PRIN2 – Protein PLASTID REDOX INSENSITIVE 2, chloroplastic, Arabidopsis thaliana

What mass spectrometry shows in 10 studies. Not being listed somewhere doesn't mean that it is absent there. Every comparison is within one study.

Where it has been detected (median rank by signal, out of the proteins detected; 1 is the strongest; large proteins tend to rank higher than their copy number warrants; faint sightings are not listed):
seedling; #2100 of 5800 (7 studies, 1100 to 4500)
whole plant; #2800 of 8500 (2 studies, 1100 to 4500)

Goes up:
seedlings of Arabidopsis thaliana Col-0 | clpc1 mutant vs wild type | 1.9-fold (n=3)

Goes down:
Arabidopsis thaliana Col-0 plants | nitrogen starvation vs control with nitrogen | 12-fold (n=4)
Arabidopsis thaliana plants | nitrogen starvation vs control with nitrogen, in atg5 knockout | 48-fold (n=4)
Arabidopsis thaliana plants | carbon starvation vs control with carbon, in atg8 nine-gene mutant | 3.2-fold (n=4)
Arabidopsis thaliana plants | nitrogen starvation vs control with nitrogen, in atg8 nine-gene mutant | 3.7-fold (n=4)